## Proteome of dissected mouse embryo heads (1 to 240 of 5779)

Heads were dissected from mid-gestation mouse embryos and their proteins measured by label-free mass spectrometry. The embryonic head at these stages is dominated by the developing brain and cranial mesenchyme and is supplied by circulating primitive red blood cells.

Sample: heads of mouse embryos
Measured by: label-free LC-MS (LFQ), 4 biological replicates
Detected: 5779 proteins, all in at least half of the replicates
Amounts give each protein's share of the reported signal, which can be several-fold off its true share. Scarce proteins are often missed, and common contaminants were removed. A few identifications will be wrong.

| rank | gene name | accession | protein | abundance (%) | detected in |
| --- | --- | --- | --- | --- | --- |
| 1 | Hsp90ab1 | P11499 | Heat shock protein HSP 90-beta | 2.1 | 4/4 |
| 2 | Actg1 | P63260 | Actin, cytoplasmic 2 | 1.5 | 4/4 |
| 3 | H4c1 | P62806 | Histone H4 | 1.4 | 4/4 |
| 4 | Eef1a1 | P10126 | Elongation factor 1-alpha 1 | 1.3 | 4/4 |
| 5 | Hspa8 | P63017 | Heat shock cognate 71 kDa protein | 1.2 | 4/4 |
| 6 | H2bc4/H2bc9/H2bc14 | Q6ZWY9 | Histone H2B type 1-C/E/G | 1.2 | 4/4 |
| 7 | Eno1 | P17182 | Alpha-enolase | 1.1 | 4/4 |
| 8 | Gapdh | P16858 | Glyceraldehyde-3-phosphate dehydrogenase | 1.1 | 4/4 |
| 9 | Pkm | P52480 | Pyruvate kinase PKM | 1.1 | 4/4 |
| 10 | Eef2 | P58252 | Elongation factor 2 | 1.1 | 4/4 |
| 11 | Tuba1b | P05213 | Tubulin alpha-1B chain | 1 | 4/4 |
| 12 | Tubb4b | P68372 | Tubulin beta-4B chain | 0.93 | 4/4 |
| 13 | Hist1h2ap/Hist1h2ao/Hist1h2an/… | C0HKE9 | Histone H2A type 1-P | 0.82 | 4/4 |
| 14 | Ppia | P17742 | Peptidyl-prolyl cis-trans isomerase A | 0.8 | 4/4 |
| 15 | Hbz | P06467 | Hemoglobin subunit zeta | 0.69 | 4/4 |
| 16 | Hsp90aa1 | P07901 | Heat shock protein HSP 90-alpha | 0.64 | 4/4 |
| 17 | Hspd1 | P63038 | 60 kDa heat shock protein, mitochondrial | 0.62 | 4/4 |
| 18 | Ldha | P06151 | L-lactate dehydrogenase A chain | 0.61 | 4/4 |
| 19 | H3c2 | P84228 | Histone H3.2 | 0.55 | 4/4 |
| 20 | Ncl | P09405 | Nucleolin | 0.53 | 4/4 |
| 21 | Hbb-bh1 | P04444 | Hemoglobin subunit beta-H1 | 0.49 | 4/4 |
| 22 | Npm1 | Q61937 | Nucleophosmin | 0.45 | 4/4 |
| 23 | Eif4a1 | P60843 | Eukaryotic initiation factor 4A-I | 0.44 | 4/4 |
| 24 | Pgk1 | P09411 | Phosphoglycerate kinase 1 | 0.43 | 4/4 |
| 25 | Ywhae | P62259 | 14-3-3 protein epsilon | 0.43 | 4/4 |
| 26 | Hbb-y | Q9CR49 | Globin b1 | 0.41 | 4/4 |
| 27 | Hnrnpa1 | P49312 | Heterogeneous nuclear ribonucleoprotein A1 | 0.41 | 4/4 |
| 28 | Rps3 | P62908 | Small ribosomal subunit protein uS3 | 0.41 | 4/4 |
| 29 | Atp5f1b | P56480 | ATP synthase F(1) complex catalytic subunit beta, mitochondrial | 0.39 | 4/4 |
| 30 | Rack1 | P68040 | Small ribosomal subunit protein RACK1 | 0.38 | 4/4 |
| 31 | Hnrnpk | P61979 | Heterogeneous nuclear ribonucleoprotein K | 0.37 | 4/4 |
| 32 | Rps3a | P97351 | Small ribosomal subunit protein eS1 | 0.37 | 4/4 |
| 33 | Vcp | Q01853 | Transitional endoplasmic reticulum ATPase | 0.36 | 4/4 |
| 34 | Hspa5 | P20029 | Endoplasmic reticulum chaperone BiP | 0.36 | 4/4 |
| 35 | Cfl1 | P18760 | Cofilin-1 | 0.36 | 4/4 |
| 36 | H1-3 | P43277 | Histone H1.3 | 0.35 | 4/4 |
| 37 | Hnrnpa2b1 | O88569 | Heterogeneous nuclear ribonucleoproteins A2/B1 | 0.35 | 4/4 |
| 38 | Aldoa | A6ZI44 | Fructose-bisphosphate aldolase | 0.34 | 4/4 |
| 39 | Ddx5 | Q61656 | Probable ATP-dependent RNA helicase DDX5 | 0.34 | 4/4 |
| 40 | Cct2 | P80314 | T-complex protein 1 subunit beta | 0.34 | 4/4 |
| 41 | Hnrnpm | Q9D0E1 | Heterogeneous nuclear ribonucleoprotein M | 0.33 | 4/4 |
| 42 | Hnrnpu | Q8VEK3 | Heterogeneous nuclear ribonucleoprotein U | 0.33 | 4/4 |
| 43 | Tcp1 | P11983 | T-complex protein 1 subunit alpha | 0.33 | 4/4 |
| 44 | Nme2 | Q01768 | Nucleoside diphosphate kinase B | 0.32 | 4/4 |
| 45 | Flna | Q8BTM8 | Filamin-A | 0.32 | 4/4 |
| 46 | Slc25a5 | P51881 | ADP/ATP translocase 2 | 0.32 | 4/4 |
| 47 | Pdia3 | P27773 | Protein disulfide-isomerase A3 | 0.32 | 4/4 |
| 48 | Tubb5 | P99024 | Tubulin beta-5 chain | 0.32 | 4/4 |
| 49 | Cct3 | P80318 | T-complex protein 1 subunit gamma | 0.31 | 4/4 |
| 50 | Rpl6 | P47911 | Large ribosomal subunit protein eL6 | 0.31 | 4/4 |
| 51 | Fasn | P19096 | Fatty acid synthase | 0.31 | 4/4 |
| 52 | Rpl7 | P14148 | Large ribosomal subunit protein uL30 | 0.3 | 4/4 |
| 53 | Rpl3 | P27659 | Large ribosomal subunit protein uL3 | 0.3 | 4/4 |
| 54 | Rps4x | P62702 | Small ribosomal subunit protein eS4 | 0.3 | 4/4 |
| 55 | Hsp90b1 | P08113 | Endoplasmin | 0.3 | 4/4 |
| 56 | Vim | P20152 | Vimentin | 0.29 | 4/4 |
| 57 | Cct8 | P42932 | T-complex protein 1 subunit theta | 0.29 | 4/4 |
| 58 | Hba-a1 | Q91VB8 | Alpha globin 1 | 0.29 | 4/4 |
| 59 | Cct5 | P80316 | T-complex protein 1 subunit epsilon | 0.28 | 4/4 |
| 60 | Prdx1 | P35700 | Peroxiredoxin-1 | 0.28 | 4/4 |
| 61 | Ywhaz | P63101 | 14-3-3 protein zeta/delta | 0.28 | 4/4 |
| 62 | Eef1g | Q9D8N0 | Elongation factor 1-gamma | 0.28 | 4/4 |
| 63 | Rpl7a | P12970 | Large ribosomal subunit protein eL8 | 0.27 | 4/4 |
| 64 | Rps9 | Q6ZWN5 | Small ribosomal subunit protein uS4 | 0.27 | 4/4 |
| 65 | Rpsa | P14206 | Small ribosomal subunit protein uS2 | 0.27 | 4/4 |
| 66 | Hnrnpa3 | Q8BG05 | Heterogeneous nuclear ribonucleoprotein A3 | 0.27 | 4/4 |
| 67 | Rps2 | P25444 | Small ribosomal subunit protein uS5 | 0.27 | 4/4 |
| 68 | Tkt | P40142 | Transketolase | 0.25 | 4/4 |
| 69 | Rps8 | P62242 | Small ribosomal subunit protein eS8 | 0.25 | 4/4 |
| 70 | Cct6a | P80317 | T-complex protein 1 subunit zeta | 0.25 | 4/4 |
| 71 | Atp5f1a | Q03265 | ATP synthase F(1) complex subunit alpha, mitochondrial | 0.25 | 4/4 |
| 72 | Cltc | Q68FD5 | Clathrin heavy chain 1 | 0.25 | 4/4 |
| 73 | Hspa4 | Q61316 | Heat shock 70 kDa protein 4 | 0.25 | 4/4 |
| 74 | Lmnb1 | P14733 | Lamin-B1 | 0.24 | 4/4 |
| 75 | Tpi1 | P17751 | Triosephosphate isomerase | 0.24 | 4/4 |
| 76 | Hnrnpd | Q60668 | Heterogeneous nuclear ribonucleoprotein D0 | 0.24 | 4/4 |
| 77 | Pabpc1 | P29341 | Polyadenylate-binding protein 1 | 0.24 | 4/4 |
| 78 | Rps12 | P63323 | Small ribosomal subunit protein eS12 | 0.24 | 4/4 |
| 79 | Rpl4 | Q9D8E6 | Large ribosomal subunit protein uL4 | 0.23 | 4/4 |
| 80 | Myh9 | Q8VDD5 | Myosin-9 | 0.23 | 4/4 |
| 81 | Rps18 | P62270 | Small ribosomal subunit protein uS13 | 0.23 | 4/4 |
| 82 | Rpl27 | P61358 | Large ribosomal subunit protein eL27 | 0.23 | 4/4 |
| 83 | Ahcy | P50247 | Adenosylhomocysteinase | 0.23 | 4/4 |
| 84 | Rps11 | P62281 | Small ribosomal subunit protein uS17 | 0.22 | 4/4 |
| 85 | Cct4 | P80315 | T-complex protein 1 subunit delta | 0.22 | 4/4 |
| 86 | Kpnb1 | P70168 | Importin subunit beta-1 | 0.22 | 4/4 |
| 87 | Rpl5 | P47962 | Large ribosomal subunit protein uL18 | 0.22 | 4/4 |
| 88 | Rplp0 | P14869 | Large ribosomal subunit protein uL10 | 0.21 | 4/4 |
| 89 | Hmgb1 | P63158 | High mobility group protein B1 | 0.21 | 4/4 |
| 90 | Ipo5 | Q8BKC5 | Importin-5 | 0.21 | 4/4 |
| 91 | Rpl10a | P53026 | Large ribosomal subunit protein uL1 | 0.2 | 4/4 |
| 92 | Nasp | Q99MD9 | Nuclear autoantigenic sperm protein | 0.2 | 4/4 |
| 93 | Pgam1 | Q9DBJ1 | Phosphoglycerate mutase 1 | 0.2 | 4/4 |
| 94 | Eef1d | P57776 | Elongation factor 1-delta | 0.2 | 4/4 |
| 95 | Myh7 | Q91Z83 | Myosin-7 | 0.2 | 3/4 |
| 96 | Rpl8 | P62918 | Large ribosomal subunit protein uL2 | 0.2 | 4/4 |
| 97 | Serpinh1 | P19324 | Serpin H1 | 0.2 | 4/4 |
| 98 | Rpl17 | Q9CPR4 | Large ribosomal subunit protein uL22 | 0.2 | 4/4 |
| 99 | Fkbp4 | P30416 | Peptidyl-prolyl cis-trans isomerase FKBP4 | 0.2 | 4/4 |
| 100 | Dync1h1 | Q9JHU4 | Cytoplasmic dynein 1 heavy chain 1 | 0.2 | 4/4 |
| 101 | Set | Q9EQU5 | Protein SET | 0.19 | 4/4 |
| 102 | Sfpq | Q8VIJ6 | Splicing factor, proline- and glutamine-rich | 0.19 | 4/4 |
| 103 | Stip1 | Q60864 | Stress-induced-phosphoprotein 1 | 0.19 | 4/4 |
| 104 | Cct7 | P80313 | T-complex protein 1 subunit eta | 0.19 | 4/4 |
| 105 | Actc1 | P68033 | Actin, alpha cardiac muscle 1 | 0.19 | 4/4 |
| 106 | Trim28 | Q62318 | Transcription intermediary factor 1-beta | 0.19 | 4/4 |
| 107 | Eif5a | P63242 | Eukaryotic translation initiation factor 5A-1 | 0.19 | 4/4 |
| 108 | Crabp1 | P62965 | Cellular retinoic acid-binding protein 1 | 0.18 | 4/4 |
| 109 | Ran | P62827 | GTP-binding nuclear protein Ran | 0.18 | 4/4 |
| 110 | Pfn1 | P62962 | Profilin-1 | 0.18 | 4/4 |
| 111 | Pcbp1 | P60335 | Poly(rC)-binding protein 1 | 0.18 | 4/4 |
| 112 | Nap1l1 | P28656 | Nucleosome assembly protein 1-like 1 | 0.18 | 4/4 |
| 113 | Ddx3x | Q62167 | ATP-dependent RNA helicase DDX3X | 0.18 | 4/4 |
| 114 | Rpl10/Rpl10l | Q6ZWV3 | Large ribosomal subunit protein uL16 | 0.17 | 4/4 |
| 115 | Nup205 | B9EJ54 | Nucleoporin 205 | 0.17 | 4/4 |
| 116 | Igf2bp1 | O88477 | Insulin-like growth factor 2 mRNA-binding protein 1 | 0.17 | 4/4 |
| 117 | H1-5 | P43276 | Histone H1.5 | 0.17 | 4/4 |
| 118 | Myh10 | Q61879 | Myosin-10 | 0.17 | 4/4 |
| 119 | Ddx39b | Q9Z1N5 | Spliceosome RNA helicase Ddx39b | 0.17 | 4/4 |
| 120 | Hnrnpf | Q9Z2X1 | Heterogeneous nuclear ribonucleoprotein F | 0.17 | 4/4 |
| 121 | Rpl15 | Q9CZM2 | Large ribosomal subunit protein eL15 | 0.16 | 4/4 |
| 122 | Rpl11 | Q9CXW4 | Large ribosomal subunit protein uL5 | 0.16 | 4/4 |
| 123 | Eif3a | P23116 | Eukaryotic translation initiation factor 3 subunit A | 0.16 | 4/4 |
| 124 | Hnrnpl | G5E924 | Heterogeneous nuclear ribonucleoprotein L | 0.16 | 4/4 |
| 125 | Tpm3 | Q58E70 | Tpm3 protein | 0.16 | 4/4 |
| 126 | Rps19 | Q9CZX8 | Small ribosomal subunit protein eS19 | 0.16 | 4/4 |
| 127 | Mybbp1a | Q7TPV4 | Myb-binding protein 1A | 0.16 | 4/4 |
| 128 | Dpysl2 | O08553 | Dihydropyrimidinase-related protein 2 | 0.16 | 4/4 |
| 129 | Uba1 | Q02053 | Ubiquitin-like modifier-activating enzyme 1 | 0.16 | 4/4 |
| 130 | Afp | P02772 | Alpha-fetoprotein | 0.16 | 3/4 |
| 131 | Rps7 | P62082 | Small ribosomal subunit protein eS7 | 0.16 | 4/4 |
| 132 | Rps16 | P14131 | Small ribosomal subunit protein uS9 | 0.15 | 4/4 |
| 133 | Serbp1 | Q9CY58 | SERPINE1 mRNA-binding protein 1 | 0.15 | 4/4 |
| 134 | Cse1l | Q9ERK4 | Exportin-2 | 0.15 | 4/4 |
| 135 | Rps14 | P62264 | Small ribosomal subunit protein uS11 | 0.15 | 4/4 |
| 136 | P4hb | P09103 | Protein disulfide-isomerase | 0.15 | 4/4 |
| 137 | Gpi | P06745 | Glucose-6-phosphate isomerase | 0.15 | 4/4 |
| 138 | Rps27a | P62983 | Ubiquitin-ribosomal protein eS31 fusion protein | 0.15 | 4/4 |
| 139 | Rpl13 | P47963 | Large ribosomal subunit protein eL13 | 0.15 | 4/4 |
| 140 | Rps25 | P62852 | Small ribosomal subunit protein eS25 | 0.15 | 4/4 |
| 141 | Eef1b | O70251 | Elongation factor 1-beta | 0.14 | 4/4 |
| 142 | Dhx9 | E9QNN1 | ATP-dependent RNA helicase A | 0.14 | 4/4 |
| 143 | Ptma | P26350 | Prothymosin alpha | 0.14 | 4/4 |
| 144 | Cad | B2RQC6 | Multifunctional protein CAD | 0.14 | 4/4 |
| 145 | Rpl12 | P35979 | Large ribosomal subunit protein uL11 | 0.14 | 4/4 |
| 146 | Gdi2 | Q61598 | Rab GDP dissociation inhibitor beta | 0.14 | 4/4 |
| 147 | Rps6 | P62754 | Small ribosomal subunit protein eS6 | 0.14 | 4/4 |
| 148 | Hnrnpab | Q99020 | Heterogeneous nuclear ribonucleoprotein A/B | 0.14 | 4/4 |
| 149 | Rps26 | P62855 | Small ribosomal subunit protein eS26 | 0.14 | 4/4 |
| 150 | Ddx21 | Q9JIK5 | Nucleolar RNA helicase 2 | 0.14 | 4/4 |
| 151 | Hspa9 | P38647 | Stress-70 protein, mitochondrial | 0.14 | 4/4 |
| 152 | Rpl9 | P51410 | Large ribosomal subunit protein uL6 | 0.14 | 4/4 |
| 153 | Ptbp1 | P17225 | Polypyrimidine tract-binding protein 1 | 0.14 | 4/4 |
| 154 | Rps20 | P60867 | Small ribosomal subunit protein uS10 | 0.14 | 4/4 |
| 155 | Pa2g4 | P50580 | Proliferation-associated protein 2G4 | 0.14 | 4/4 |
| 156 | Mdh2 | P08249 | Malate dehydrogenase, mitochondrial | 0.13 | 4/4 |
| 157 | Hspe1 | Q64433 | 10 kDa heat shock protein, mitochondrial | 0.13 | 4/4 |
| 158 | Pcna | P17918 | Proliferating cell nuclear antigen | 0.13 | 4/4 |
| 159 | Eif2s3x | Q9Z0N1 | Eukaryotic translation initiation factor 2 subunit 3, X-linked | 0.13 | 4/4 |
| 160 | Hnrnph1 | O35737 | Heterogeneous nuclear ribonucleoprotein H | 0.13 | 4/4 |
| 161 | Actn4 | P57780 | Alpha-actinin-4 | 0.13 | 4/4 |
| 162 | Vars1 | Q9Z1Q9 | Valine--tRNA ligase | 0.13 | 4/4 |
| 163 | Tpt1 | P63028 | Translationally-controlled tumor protein | 0.13 | 4/4 |
| 164 | Hmgb2 | P30681 | High mobility group protein B2 | 0.13 | 4/4 |
| 165 | Hnrnpc | Q9Z204 | Heterogeneous nuclear ribonucleoproteins C1/C2 | 0.13 | 4/4 |
| 166 | Rpl27a | P14115 | Large ribosomal subunit protein uL15 | 0.13 | 4/4 |
| 167 | Prdx2 | Q61171 | Peroxiredoxin-2 | 0.13 | 4/4 |
| 168 | Rpl18 | P35980 | Large ribosomal subunit protein eL18 | 0.12 | 4/4 |
| 169 | Eif4a3 | Q91VC3 | Eukaryotic initiation factor 4A-III | 0.12 | 4/4 |
| 170 | Eprs1 | Q8CGC7 | Bifunctional glutamate/proline--tRNA ligase | 0.12 | 4/4 |
| 171 | Mcm3 | P25206 | DNA replication licensing factor MCM3 | 0.12 | 4/4 |
| 172 | Mcm6 | P97311 | DNA replication licensing factor MCM6 | 0.12 | 4/4 |
| 173 | Impdh2 | P24547 | Inosine-5'-monophosphate dehydrogenase 2 | 0.12 | 4/4 |
| 174 | Hsph1 | Q61699 | Heat shock protein 105 kDa | 0.12 | 4/4 |
| 175 | Ywhaq | P68254 | 14-3-3 protein theta | 0.12 | 4/4 |
| 176 | Calm3/Calm2/Calm1 | P0DP28 | Calmodulin-3 | 0.12 | 4/4 |
| 177 | Fscn1 | Q61553 | Fascin | 0.12 | 4/4 |
| 178 | Rps5 | P97461 | Small ribosomal subunit protein uS7 | 0.12 | 4/4 |
| 179 | Ppib | P24369 | Peptidyl-prolyl cis-trans isomerase B | 0.12 | 4/4 |
| 180 | H1-1 | P43275 | Histone H1.1 | 0.12 | 4/4 |
| 181 | Rpl35 | Q6ZWV7 | Large ribosomal subunit protein uL29 | 0.12 | 4/4 |
| 182 | Rpl30 | P62889 | Large ribosomal subunit protein eL30 | 0.12 | 4/4 |
| 183 | Rpl23a | P62751 | Large ribosomal subunit protein uL23 | 0.11 | 4/4 |
| 184 | Calr | P14211 | Calreticulin | 0.11 | 4/4 |
| 185 | Rps27 | Q6ZWU9 | Small ribosomal subunit protein eS27 | 0.11 | 4/4 |
| 186 | Top2a | Q01320 | DNA topoisomerase 2-alpha | 0.11 | 4/4 |
| 187 | Prmt1 | Q9JIF0 | Protein arginine N-methyltransferase 1 | 0.11 | 4/4 |
| 188 | Rplp2 | P99027 | Large ribosomal subunit protein P2 | 0.11 | 4/4 |
| 189 | Prpf8 | Q99PV0 | Pre-mRNA-processing-splicing factor 8 | 0.11 | 4/4 |
| 190 | Nono | Q99K48 | Non-POU domain-containing octamer-binding protein | 0.11 | 4/4 |
| 191 | Arhgdia | Q99PT1 | Rho GDP-dissociation inhibitor 1 | 0.11 | 4/4 |
| 192 | Rpl14 | Q9CR57 | Large ribosomal subunit protein eL14 | 0.11 | 4/4 |
| 193 | Sptan1 | P16546 | Spectrin alpha chain, non-erythrocytic 1 | 0.11 | 4/4 |
| 194 | Mcm5 | P49718 | DNA replication licensing factor MCM5 | 0.11 | 4/4 |
| 195 | Fus | P56959 | RNA-binding protein FUS | 0.11 | 4/4 |
| 196 | Cand1 | Q6ZQ38 | Cullin-associated NEDD8-dissociated protein 1 | 0.11 | 4/4 |
| 197 | Phgdh | Q61753 | D-3-phosphoglycerate dehydrogenase | 0.11 | 4/4 |
| 198 | Ppp2r1a | Q76MZ3 | Serine/threonine-protein phosphatase 2A 65 kDa regulatory subunit A alpha isoform | 0.11 | 4/4 |
| 199 | Rpl13a | P19253 | Large ribosomal subunit protein uL13 | 0.11 | 4/4 |
| 200 | Ddb1 | Q3U1J4 | DNA damage-binding protein 1 | 0.1 | 4/4 |
| 201 | Arf1/Arf3 | P84078 | ADP-ribosylation factor 1 | 0.1 | 4/4 |
| 202 | Psat1 | Q99K85 | Phosphoserine aminotransferase | 0.1 | 4/4 |
| 203 | Eif4g1 | E9PVC5 | Eukaryotic translation initiation factor 4, gamma 1 | 0.1 | 4/4 |
| 204 | Vdac1 | Q60932 | Non-selective voltage-gated ion channel VDAC1 | 0.1 | 4/4 |
| 205 | Rcc2 | Q8BK67 | Protein RCC2 | 0.1 | 4/4 |
| 206 | Prpf19 | Q99KP6 | Pre-mRNA-processing factor 19 | 0.1 | 4/4 |
| 207 | G3bp1 | P97855 | Ras GTPase-activating protein-binding protein 1 | 0.099 | 4/4 |
| 208 | Caprin1 | Q60865 | Caprin-1 | 0.099 | 4/4 |
| 209 | Rps13 | P62301 | Small ribosomal subunit protein uS15 | 0.098 | 4/4 |
| 210 | Rps15a | P62245 | Small ribosomal subunit protein uS8 | 0.098 | 4/4 |
| 211 | Acly | Q91V92 | ATP-citrate synthase | 0.098 | 4/4 |
| 212 | Nedd4 | P46935 | E3 ubiquitin-protein ligase NEDD4 | 0.098 | 4/4 |
| 213 | Rpl19 | P84099 | Large ribosomal subunit protein eL19 | 0.097 | 4/4 |
| 214 | Psmd2 | Q8VDM4 | 26S proteasome non-ATPase regulatory subunit 2 | 0.097 | 4/4 |
| 215 | Mif | P34884 | Macrophage migration inhibitory factor | 0.096 | 4/4 |
| 216 | H1-4 | P43274 | Histone H1.4 | 0.096 | 4/4 |
| 217 | Got2 | P05202 | Aspartate aminotransferase, mitochondrial | 0.096 | 4/4 |
| 218 | Paics | Q9DCL9 | Bifunctional phosphoribosylaminoimidazole carboxylase/phosphoribosylaminoimidazole succinocarboxamide synthetase | 0.094 | 4/4 |
| 219 | Pfkl | P12382 | ATP-dependent 6-phosphofructokinase, liver type | 0.094 | 4/4 |
| 220 | Eif3c | Q8R1B4 | Eukaryotic translation initiation factor 3 subunit C | 0.093 | 4/4 |
| 221 | Anp32a | O35381 | Acidic leucine-rich nuclear phosphoprotein 32 family member A | 0.093 | 4/4 |
| 222 | Gart | Q64737 | Trifunctional purine biosynthetic protein adenosine-3 | 0.092 | 4/4 |
| 223 | Ybx1 | P62960 | Y-box-binding protein 1 | 0.092 | 4/4 |
| 224 | Matr3 | Q8K310 | Matrin-3 | 0.092 | 4/4 |
| 225 | Mcm2 | P97310 | DNA replication licensing factor MCM2 | 0.091 | 4/4 |
| 226 | Pdia4 | P08003 | Protein disulfide-isomerase A4 | 0.091 | 4/4 |
| 227 | Supt16h | Q920B9 | FACT complex subunit SPT16 | 0.091 | 4/4 |
| 228 | H2az2/H2az1 | Q3THW5 | Histone H2A.V | 0.091 | 4/4 |
| 229 | Slc25a3 | Q8VEM8 | Solute carrier family 25 member 3 | 0.091 | 4/4 |
| 230 | Atic | Q9CWJ9 | Bifunctional purine biosynthesis protein ATIC | 0.09 | 4/4 |
| 231 | Rpl32 | P62911 | Large ribosomal subunit protein eL32 | 0.09 | 4/4 |
| 232 | Snrnp200 | Q6P4T2 | U5 small nuclear ribonucleoprotein 200 kDa helicase | 0.089 | 4/4 |
| 233 | Rpl23 | P62830 | Large ribosomal subunit protein uL14 | 0.089 | 4/4 |
| 234 | Parp1 | P11103 | Poly [ADP-ribose] polymerase 1 | 0.088 | 4/4 |
| 235 | Eftud2 | O08810 | 116 kDa U5 small nuclear ribonucleoprotein component | 0.088 | 4/4 |
| 236 | Ranbp1 | P34022 | Ran-specific GTPase-activating protein | 0.087 | 4/4 |
| 237 | Khsrp | Q3U0V1 | Far upstream element-binding protein 2 | 0.087 | 4/4 |
| 238 | Tpr | Q7M739 | Nucleoprotein TPR | 0.087 | 4/4 |
| 239 | Rpl26 | P61255 | Large ribosomal subunit protein uL24 | 0.086 | 4/4 |
| 240 | Rpl24 | Q8BP67 | Large ribosomal subunit protein eL24 | 0.086 | 4/4 |

Embryonic haemoglobins (zeta, beta-H1 and beta-y) rank among the most abundant proteins, reflecting primitive erythrocytes in the head's circulation rather than head tissue itself. The rest of the top includes glycolytic enzymes, chaperones, histones, cytoskeletal proteins, translation factors and RNA-binding proteins typical of proliferating embryonic cells.